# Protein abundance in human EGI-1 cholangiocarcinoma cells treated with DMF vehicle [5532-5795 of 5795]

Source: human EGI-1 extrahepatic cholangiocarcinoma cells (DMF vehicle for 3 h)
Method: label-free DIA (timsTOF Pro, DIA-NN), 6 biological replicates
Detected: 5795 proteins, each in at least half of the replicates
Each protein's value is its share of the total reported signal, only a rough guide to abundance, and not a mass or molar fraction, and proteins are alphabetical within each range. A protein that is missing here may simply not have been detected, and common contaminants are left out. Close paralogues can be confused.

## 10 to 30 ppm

| Gene name | Description |
| --- | --- |
| ANTXR2 | Anthrax toxin receptor 2 |
| ARFGEF3 | Brefeldin A-inhibited guanine nucleotide-exchange protein 3 |
| ERICH1 | Glutamate-rich protein 1 |
| FOXK2 | Forkhead box protein K2 |
| GPT2 | Alanine aminotransferase 2 |
| INTS12 | Integrator complex subunit 12 |
| LARP1B | La-related protein 1B |
| LIN54 | Protein lin-54 homolog |
| LPIN1 | Phosphatidate phosphatase LPIN1 |
| MTFR1 | Mitochondrial fission regulator 1 |
| NMNAT1 | Nicotinamide/nicotinic acid mononucleotide adenylyltransferase 1 |
| PIK3R2 | Phosphatidylinositol 3-kinase regulatory subunit beta |
| PRKAB2 | 5'-AMP-activated protein kinase subunit beta-2 |
| PRKRIP1 | PRKR-interacting protein 1 |
| PTDSS2 | Phosphatidylserine synthase 2 |
| PYGO2 | Pygopus homolog 2 |
| SAV1 | Protein salvador homolog 1 |
| SH2B1 | SH2B adapter protein 1 |
| SLC35E1 | Solute carrier family 35 member E1 |
| SMAD4 | Mothers against decapentaplegic homolog 4 |
| SP110 | Sp110 nuclear body protein |
| ZFC3H1 | Zinc finger C3H1 domain-containing protein |
| ZYG11B | Protein zyg-11 homolog B |

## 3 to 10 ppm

| Symbol | Protein name |
| --- | --- |
| ABL2 | Tyrosine-protein kinase ABL2 |
| ACOT2/ACOT1 | Acyl-coenzyme A thioesterase 2, mitochondrial |
| ACOT7L | Putative cytosolic acyl coenzyme A thioester hydrolase-like |
| ADIRF | Adipogenesis regulatory factor |
| AGAP3 | Arf-GAP with GTPase, ANK repeat and PH domain-containing protein 3 |
| ALAD | Delta-aminolevulinic acid dehydratase |
| ALS2CL | ALS2 C-terminal-like protein |
| AMMECR1L | AMMECR1-like protein |
| AMOTL1 | Angiomotin-like protein 1 |
| ANTKMT | Adenine nucleotide translocase lysine N-methyltransferase |
| AP5B1 | AP-5 complex subunit beta-1 |
| APOBEC3B | DNA dC->dU-editing enzyme APOBEC-3B |
| APTX | Aprataxin |
| ARAP2 | Arf-GAP with Rho-GAP domain, ANK repeat and PH domain-containing protein 2 |
| ARHGAP26 | Rho GTPase-activating protein 26 |
| ARL14EP | ARL14 effector protein |
| ASPM | Abnormal spindle-like microcephaly-associated protein |
| ATG2A | Autophagy-related protein 2 homolog A |
| ATP13A2 | Polyamine-transporting ATPase 13A2 |
| ATP6V1F | V-type proton ATPase subunit F |
| ATPAF2 | ATP synthase mitochondrial F1 complex assembly factor 2 |
| ATRX | Transcriptional regulator ATRX |
| BBX | HMG box transcription factor BBX |
| BCAS1 | Breast carcinoma-amplified sequence 1 |
| BICRA | BRD4-interacting chromatin-remodeling complex-associated protein |
| BLOC1S5 | Biogenesis of lysosome-related organelles complex 1 subunit 5 |
| BORCS6 | BLOC-1-related complex subunit 6 |
| BSPRY | B box and SPRY domain-containing protein |
| BTN3A3 | Butyrophilin subfamily 3 member A3 |
| C2orf49 | Ashwin |
| C3orf38 | Uncharacterized protein C3orf38 |
| CARD10 | Caspase recruitment domain-containing protein 10 |
| CCNL1 | Cyclin-L1 |
| CEP97 | Centrosomal protein of 97 kDa |
| CETN3 | Centrin-3 |
| CHCHD6 | MICOS complex subunit MIC25 |
| CHD7 | Chromodomain-helicase-DNA-binding protein 7 |
| CHTF8 | Chromosome transmission fidelity protein 8 homolog |
| CLMN | Calmin |
| CNKSR1 | Connector enhancer of kinase suppressor of ras 1 |
| COBLL1 | Cordon-bleu protein-like 1 |
| COP1 | E3 ubiquitin-protein ligase COP1 |
| CPSF4 | Cleavage and polyadenylation specificity factor subunit 4 |
| CRELD1 | Protein disulfide isomerase CRELD1 |
| CTNNAL1 | Alpha-catulin |
| CUEDC2 | CUE domain-containing protein 2 |
| DDA1 | DET1- and DDB1-associated protein 1 |
| DDX60 | Probable ATP-dependent RNA helicase DDX60 |
| DENND3 | DENN domain-containing protein 3 |
| DHRS1 | Dehydrogenase/reductase SDR family member 1 |
| DPH7 | Diphthine methyltransferase |
| DROSHA | Ribonuclease 3 |
| DTL | Denticleless protein homolog |
| ELF2 | ETS-related transcription factor Elf-2 |
| ELMOD2 | ELMO domain-containing protein 2 |
| EPHB4 | Ephrin type-B receptor 4 |
| EPHX4 | Epoxide hydrolase 4 |
| ERI3 | ERI1 exoribonuclease 3 |
| ESPL1 | Separin |
| FAM107B | Protein FAM107B |
| FAM136A | Protein FAM136A |
| FAM241A | Uncharacterized protein FAM241A |
| FAM83A | Protein FAM83A |
| FAM83G | Protein FAM83G |
| FAM98C | Protein FAM98C |
| FANCG | Fanconi anemia group G protein |
| FBXO30 | F-box only protein 30 |
| FBXO4 | F-box only protein 4 |
| FEM1B | Protein fem-1 homolog B |
| FGFBP1 | Fibroblast growth factor-binding protein 1 |
| FHOD3 | FH1/FH2 domain-containing protein 3 |
| FOXP4 | Forkhead box protein P4 |
| GABPB1 | GA-binding protein subunit beta-1 |
| GFER | FAD-linked sulfhydryl oxidase ALR |
| GORAB | RAB6-interacting golgin |
| GSTZ1 | Maleylacetoacetate isomerase |
| HEMK2 | Methyltransferase HEMK2 |
| HIGD1A | HIG1 domain family member 1A, mitochondrial |
| HMGCR | 3-hydroxy-3-methylglutaryl-coenzyme A reductase |
| HMGXB4 | HMG domain-containing protein 4 |
| HOXB8/HOXC8 | Homeobox protein Hox-B8 |
| HPS5 | BLOC-2 complex member HPS5 |
| IER2 | Immediate early response gene 2 protein |
| ILRUN | Protein ILRUN |
| INTS2 | Integrator complex subunit 2 |
| IPO13 | Importin-13 |
| IVL | Involucrin |
| KAT8 | Histone acetyltransferase KAT8 |
| KDELR1 | ER lumen protein-retaining receptor 1 |
| KIAA1143 | Uncharacterized protein KIAA1143 |
| KLF4 | Krueppel-like factor 4 |
| LCMT2 | tRNA wybutosine-synthesizing protein 4 |
| LENG1 | Leukocyte receptor cluster member 1 |
| LRIF1 | Ligand-dependent nuclear receptor-interacting factor 1 |
| LRRC41 | Leucine-rich repeat-containing protein 41 |
| LY75 | Lymphocyte antigen 75 |
| MAGEA5P | Putative melanoma-associated antigen 5P |
| MAGED2 | Melanoma-associated antigen D2 |
| MAGI3 | Membrane-associated guanylate kinase, WW and PDZ domain-containing protein 3 |
| MAP2K6 | Dual specificity mitogen-activated protein kinase kinase 6 |
| MAP3K21 | Mitogen-activated protein kinase kinase kinase 21 |
| MAP4K2 | Mitogen-activated protein kinase kinase kinase kinase 2 |
| MARVELD2 | MARVEL domain-containing protein 2 |
| MCRS1 | Microspherule protein 1 |
| MFSD6 | Major facilitator superfamily domain-containing protein 6 |
| MGA | MAX gene-associated protein |
| MILR1 | Allergin-1 |
| MROH1 | Maestro heat-like repeat-containing protein family member 1 |
| MYL6B | Myosin light chain 6B |
| NAA20 | N-alpha-acetyltransferase 20 |
| NAT9 | Alpha/beta-tubulin-N-acetyltransferase 9 |
| NCOA7 | Nuclear receptor coactivator 7 |
| NDUFA7 | NADH dehydrogenase [ubiquinone] 1 alpha subcomplex subunit 7 |
| NFKBIA | NF-kappa-B inhibitor alpha |
| NHEJ1 | Non-homologous end-joining factor 1 |
| NMU | Neuromedin-U |
| NOL12 | Nucleolar protein 12 |
| NR3C1 | Glucocorticoid receptor |
| NRDE2 | Nuclear exosome regulator NRDE2 |
| NRP2 | Neuropilin-2 |
| ORC1 | Origin recognition complex subunit 1 |
| PAPOLG | Poly(A) polymerase gamma |
| PAQR7 | Membrane progestin receptor alpha |
| PAXIP1 | PAX-interacting protein 1 |
| PCCA | Propionyl-CoA carboxylase alpha chain, mitochondrial |
| PCNX3 | Pecanex-like protein 3 |
| PER1 | Period circadian protein homolog 1 |
| PEX13 | Peroxisomal membrane protein PEX13 |
| PHACTR2 | Phosphatase and actin regulator 2 |
| PIK3CB | Phosphatidylinositol 4,5-bisphosphate 3-kinase catalytic subunit beta isoform |
| PIP5K1C | Phosphatidylinositol 4-phosphate 5-kinase type-1 gamma |
| PITPNM3 | Membrane-associated phosphatidylinositol transfer protein 3 |
| PJA2 | E3 ubiquitin-protein ligase Praja-2 |
| PLCD1 | 1-phosphatidylinositol 4,5-bisphosphate phosphodiesterase delta-1 |
| PLEKHM1 | Pleckstrin homology domain-containing family M member 1 |
| PMS2P11 | Putative postmeiotic segregation increased 2-like protein 11 |
| POLK | DNA polymerase kappa |
| POMGNT2 | Protein O-linked-mannose beta-1,4-N-acetylglucosaminyltransferase 2 |
| PPP1R13B | Apoptosis-stimulating of p53 protein 1 |
| PPP3R1 | Calcineurin subunit B type 1 |
| PSD4 | PH and SEC7 domain-containing protein 4 |
| PSTPIP2 | Proline-serine-threonine phosphatase-interacting protein 2 |
| PTOV1 | Prostate tumor-overexpressed gene 1 protein |
| PTS | 6-pyruvoyl tetrahydrobiopterin synthase |
| PUDP | Pseudouridine-5'-phosphatase |
| RAI1 | Retinoic acid-induced protein 1 |
| RANGRF | Ran guanine nucleotide release factor |
| RBCK1 | RanBP-type and C3HC4-type zinc finger-containing protein 1 |
| RBM45 | RNA-binding protein 45 |
| RCOR3 | REST corepressor 3 |
| REPIN1 | DNA-binding protein REPIN1 |
| RFX5 | DNA-binding protein RFX5 |
| RILPL1 | RILP-like protein 1 |
| RMDN2 | Regulator of microtubule dynamics protein 2 |
| RNF6 | E3 ubiquitin-protein ligase RNF6 |
| RUBCN | Run domain Beclin-1-interacting and cysteine-rich domain-containing protein |
| RXRA | Retinoic acid receptor RXR-alpha |
| SCNM1 | Sodium channel modifier 1 |
| SCYL3 | Protein-associating with the carboxyl-terminal domain of ezrin |
| SEC14L1 | SEC14-like protein 1 |
| SELENOS | Selenoprotein S |
| SENP1 | Sentrin-specific protease 1 |
| SGO2 | Shugoshin 2 |
| SGSM3 | Small G protein signaling modulator 3 |
| SH3BGRL | Adapter SH3BGRL |
| SLC25A40 | Mitochondrial glutathione transporter SLC25A40 |
| SLC26A6 | Solute carrier family 26 member 6 |
| SLC35B3 | Adenosine 3'-phospho 5'-phosphosulfate transporter 2 |
| SLC41A3 | Solute carrier family 41 member 3 |
| SMARCA1 | SWI/SNF-related matrix-associated actin-dependent regulator of chromatin subfamily A member 1 |
| SMG7 | Nonsense-mediated mRNA decay factor SMG7 |
| SNX14 | Sorting nexin-14 |
| SPG21 | Maspardin |
| SPINDOC | Spindlin interactor and repressor of chromatin-binding protein |
| SRXN1 | Sulfiredoxin-1 |
| SSH2 | Protein phosphatase Slingshot homolog 2 |
| STIL | SCL-interrupting locus protein |
| STK17B | Serine/threonine-protein kinase 17B |
| STS | Steryl-sulfatase |
| TAF10 | Transcription initiation factor TFIID subunit 10 |
| TAF5 | Transcription initiation factor TFIID subunit 5 |
| TANK | TRAF family member-associated NF-kappa-B activator |
| TBC1D20 | TBC1 domain family member 20 |
| TBC1D22B | TBC1 domain family member 22B |
| TFAP2A | Transcription factor AP-2-alpha |
| TFCP2L1 | Transcription factor CP2-like protein 1 |
| TMEM115 | Transmembrane protein 115 |
| TMEM160 | Transmembrane protein 160 |
| TMEM259 | Membralin |
| TMEM9B | Transmembrane protein 9B |
| TNFAIP8 | Tumor necrosis factor alpha-induced protein 8 |
| TNIK | TRAF2 and NCK-interacting protein kinase |
| TPRN | Taperin |
| TRAF7 | E3 ubiquitin-protein ligase TRAF7 |
| TRIM3 | Tripartite motif-containing protein 3 |
| TRIM44 | Tripartite motif-containing protein 44 |
| TRIM59 | Tripartite motif-containing protein 59 |
| TRMT10A | tRNA methyltransferase 10 homolog A |
| TRPC4AP | Short transient receptor potential channel 4-associated protein |
| TTC33 | Tetratricopeptide repeat protein 33 |
| TUBA8 | Tubulin alpha-8 chain |
| TXNDC11 | Thioredoxin domain-containing protein 11 |
| TYSND1 | Peroxisomal leader peptide-processing protease |
| UBE2G1 | Ubiquitin-conjugating enzyme E2 G1 |
| UBXN6 | UBX domain-containing protein 6 |
| UIMC1 | BRCA1-A complex subunit RAP80 |
| USP1 | Ubiquitin carboxyl-terminal hydrolase 1 |
| UTP23 | rRNA-processing protein UTP23 homolog |
| VAMP4 | Vesicle-associated membrane protein 4 |
| VGLL1 | Transcription cofactor vestigial-like protein 1 |
| VWA1 | von Willebrand factor A domain-containing protein 1 |
| WRN | Bifunctional 3'-5' exonuclease/ATP-dependent helicase WRN |
| WWC1 | Protein KIBRA |
| WWP2 | NEDD4-like E3 ubiquitin-protein ligase WWP2 |
| XYLB | Xylulose kinase |
| YAE1 | Protein YAE1 homolog |
| ZBTB21 | Zinc finger and BTB domain-containing protein 21 |
| ZCCHC17 | Zinc finger CCHC domain-containing protein 17 |
| ZFAND5 | AN1-type zinc finger protein 5 |
| ZHX2 | Zinc fingers and homeoboxes protein 2 |
| ZNF121 | Zinc finger protein 121 |
| ZNF148 | Zinc finger protein 148 |
| ZNF217 | Zinc finger protein 217 |
| ZNF22 | Zinc finger protein 22 |
| ZNF281 | Zinc finger protein 281 |
| ZNF330 | Zinc finger protein 330 |
| ZNF384 | Zinc finger protein 384 |
| ZNF609 | Zinc finger protein 609 |

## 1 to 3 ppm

| Gene | Name |
| --- | --- |
| AGO3 | Protein argonaute-3 |
| CAMLG | Guided entry of tail-anchored proteins factor CAMLG |
| CDK2AP1 | Cyclin-dependent kinase 2-associated protein 1 |
| CENPU | Centromere protein U |
| CPNE7 | Copine-7 |
| CROT | Peroxisomal carnitine O-octanoyltransferase |
| DIP2A | Disco-interacting protein 2 homolog A |
| IGF1R | Insulin-like growth factor 1 receptor |
| MBIP | MAP3K12-binding inhibitory protein 1 |
| PHF5A | PHD finger-like domain-containing protein 5A |
| RGPD1/RGPD2 | RANBP2-like and GRIP domain-containing protein 1 |
| SLC27A3 | Long-chain fatty acid transport protein 3 |
| TAPBPL | Tapasin-related protein |